**Mus musculus Dpp6, A-type potassium channel modulatory protein DPP6 [Q9Z218]**

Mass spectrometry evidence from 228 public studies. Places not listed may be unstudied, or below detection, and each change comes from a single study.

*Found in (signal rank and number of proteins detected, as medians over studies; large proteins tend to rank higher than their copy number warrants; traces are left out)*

ventral tegmental area: no. 300 of 3200 (1 study)
hippocampus: no. 340 of 4100 (46 studies, middle half 270 to 500)
thalamus: no. 420 of 5200 (2 studies, 380 to 460)
corpus callosum: no. 440 of 5100 (2 studies, 330 to 550)
prefrontal cortex: no. 500 of 5600 (4 studies, 340 to 630)
cortico-hippocampal neurons: no. 440 of 3800 (1 study)
hypothalamus: no. 480 of 3900 (9 studies, middle half 300 to 540)
brain: no. 520 of 4400 (46 studies, middle half 300 to 740)
nucleus accumbens: no. 340 of 1700 (4 studies, 240 to 390)
cultured hippocampal neurons: no. 550 of 4400 (1 study)
hippocampal slice culture: no. 350 of 1800 (1 study)
cerebral cortex: no. 570 of 4500 (15 studies, middle half 500 to 740)
frontal cortex: no. 660 of 5400 (2 studies, 640 to 680)
striatum: no. 610 of 4700 (11 studies, middle half 400 to 800)
medial forebrain bundle: no. 360 of 1500 (1 study)
brainstem: no. 660 of 5000 (2 studies, 520 to 810)
medial prefrontal cortex: no. 470 of 2400 (1 study)
mixed forebrain culture: no. 570 of 3300 (1 study)
caudate putamen: no. 380 of 1500 (1 study)
ventral mesencephalon: no. 390 of 1500 (1 study)
cerebellum: no. 680 of 3600 (11 studies, middle half 500 to 830)
cortex: no. 660 of 3400 (4 studies, 360 to 1000)
hippocampal neurons: no. 1000 of 7300 (2 studies, 900 to 1100)
hippocampal graft (Homo sapiens with Mus musculus): no. 1100 of 7600 (1 study)
forebrain: no. 830 of 4700 (2 studies, 740 to 930)
Purkinje cells: no. 630 of 2600 (1 study)
MIN6 cells: no. 1200 of 8300 (1 study)
primary neurons: no. 1400 of 9200 (1 study)
neural retina: no. 1200 of 6200 (2 studies, 920 to 1500)
spinal cord: no. 950 of 3300 (4 studies, 580 to 1400)
motor cortex: no. 820 of 2100 (1 study)
spinal cord stem cell cultures: no. 1300 of 4900 (1 study)
midbrain: no. 1400 of 5100 (1 study)
podocytes: no. 1700 of 7400 (1 study)
circle of Willis: no. 1300 of 4000 (1 study)
retina: no. 1400 of 4500 (11 studies, middle half 1200 to 1700)
cortical cultures (Mus musculus with Human alphaherpesvirus 1): no. 1400 of 4100 (1 study)
hippocampal CA pyramidal cell layer: no. 1400 of 3800 (1 study)
cortical neurons: no. 1600 of 4900 (7 studies, 460 to 2400)
cortical cultures: no. 1500 of 4200 (1 study)
dentate gyrus granule cell layer: no. 1400 of 3700 (1 study)
cerebral microvessels: no. 1200 of 2300 (1 study)
dentate gyrus: no. 1600 of 3800 (2 studies, 820 to 2400)
cerebrospinal fluid: no. 1700 of 2800 (1 study)
brain endothelial cells: no. 2700 of 6400 (2 studies, 1500 to 3800)
dorsal root ganglion: no. 3100 of 7900 (3 studies, 1100 to 3900)
kidney: no. 3400 of 9400 (2 studies, 2500 to 4300)
forebrain excitatory neurons: no. 2400 of 4700 (1 study)
cortical neurons (Mus musculus with West Nile virus): no. 2700 of 4800 (1 study)
astrocytes: no. 3400 of 6200 (1 study)
microglia: no. 4200 of 8500 (2 studies)
sciatic nerve: no. 4400 of 7000 (3 studies, 4300 to 4900)

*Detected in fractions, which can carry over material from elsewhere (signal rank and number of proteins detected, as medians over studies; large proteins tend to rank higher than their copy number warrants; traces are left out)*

forebrain, integral membranes: no. 74 of 1900 (1 study)
brain, membranes: no. 130 of 3900 (3 studies, 93 to 330)
brain, synaptic vesicles: no. 120 of 3100 (1 study)
hippocampus, FACS-sorted mossy fiber synaptosomes: no. 110 of 2400 (1 study)
hippocampus, autophagic vesicles: no. 100 of 1800 (1 study)
brain, extracellular vesicles: no. 110 of 1700 (4 studies, 81 to 220)
hippocampus, synaptic membranes: no. 170 of 2900 (1 study)
cerebral cortex, synaptoneurosomes: no. 250 of 5500 (2 studies, 170 to 320)
cerebellum, synaptic membranes: no. 190 of 3000 (1 study)
cerebral cortex, synaptic membranes: no. 120 of 1100 (1 study)
striatum synaptosomes, synaptosomes: no. 190 of 2500 (1 study)
striatum, synaptic membranes: no. 200 of 2700 (2 studies, 140 to 260)
striatum, extracellular vesicles: no. 110 of 790 (1 study)
cerebellar neurons, axons: no. 140 of 1100 (1 study)
hippocampus, P2 membrane fraction: no. 220 of 2900 (1 study)
brain, synaptosomes: no. 180 of 1800 (1 study)
prefrontal cortex, synaptic membranes: no. 240 of 3100 (1 study)
cerebral cortex, synaptosomes: no. 370 of 6400 (2 studies, 220 to 520)
brain, synaptoneurosomes: no. 310 of 4300 (1 study)
hippocampus, synaptosomes: no. 350 of 3900 (6 studies, 170 to 740)
synaptosomes: no. 300 of 2300 (2 studies, 290 to 310)
inferior colliculus, synaptosome-enriched P2 fraction: no. 440 of 4700 (1 study)
striatum, synaptosomes: no. 600 of 7800 (1 study)
brain, myelin: no. 260 of 1300 (2 studies, 220 to 290)
retina, membranes: no. 640 of 4200 (1 study)
brain, mitochondria: no. 530 of 2400 (3 studies, 370 to 570)
cerebral cortex, cytosol: no. 1000 of 8200 (1 study)
hippocampus, cytosol: no. 1100 of 7800 (1 study)
cortical neurons, membranes: no. 610 of 2100 (1 study)
brain and spinal cord, myelin: no. 940 of 4400 (1 study)
brain microvessels, microvascular fragments: no. 2300 of 9100 (1 study)

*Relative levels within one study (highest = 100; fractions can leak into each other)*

brain 100, liver 7, kidney 6
brain 100, liver 41, kidney 17
brain 100, large intestine 6
dorsal spinal cord 100, dorsal root ganglion 22, sciatic nerve 11, paw skin 5

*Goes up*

4 weeks vs 1 week of age, in brain of C57BL/6J mice: 1.8x (n=9)
P0 vs E17, in neocortex lysate of CD-1 mice: 4x (n=3)
E17 vs E15.5, in polysome fraction from neocortex of CD-1 mice: 1.6x (n=3)
rd10 retinal degeneration vs wild type, in retinas of young adult C57BL/6J mice raised in the dark until P28 then in cyclic light: 1.7x (n=6)

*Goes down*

heterozygous Chchd10 mutant knock-in vs wild type, in heart tissue of mice: 1.3x (n=4)

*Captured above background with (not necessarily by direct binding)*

astrocyte TurboID endfoot pull-down vs tdTomato control pull-down, both PBS-injected, in streptavidin pull-downs of biotinylated proteins from isolated cortical blood vessels of adult mice with astrocyte-specific AAV expression: 2.3x (n=3)
astrocyte TurboID endfoot pull-down vs tdTomato control pull-down, both LPS-injected, in streptavidin pull-downs of biotinylated proteins from isolated cortical blood vessels of adult mice with astrocyte-specific AAV expression: 3.2x (n=3)
photosensitizer compound 2 vs control compound, in cerebellum homogenates of 5-week-old mice: 12x (n=3)
light irradiation (50 mA) vs 0 mA, in biotin-labeled proteins enriched from mouse cerebellum after in vivo photo-proximity labeling with GRID2 nanobody Nb381-DBF and labeling reagent 2: 3.2x (n=2)
light irradiation (100 mA) vs no light, in biotin-labeled proteins enriched from mouse cerebellum after in vivo photo-proximity labeling with GRID2 nanobody Nb381-DBF and labeling reagent 3 (Hyd-PEG4-dBt): 2.1x (n=2)
Nb381-DBF (GRID2-targeted) vs MBF-COOH photosensitizer, in biotin-labeled proteins enriched from mouse cerebellum after in vivo photo-proximity labeling with labeling reagent 2: 5.7x (n=2)

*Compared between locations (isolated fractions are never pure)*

brain capillary fraction vs whole brain lysate, in Mus musculus: 7.4x lower (n=4)
isolated brain endothelial cells vs full brain tissue, in Mus musculus: 13x lower (n=4)
dorsal spinal cord vs dorsal root ganglia, in Mus musculus: 4.6x higher (n=6)
kidney vs brain, in Mus musculus: 18x lower (n=2)
kidney vs brain, in Mus musculus: 6.1x lower (n=2)
liver vs brain, in Mus musculus: 15x lower (n=2)
liver vs brain, in Mus musculus: 2.5x lower (n=2)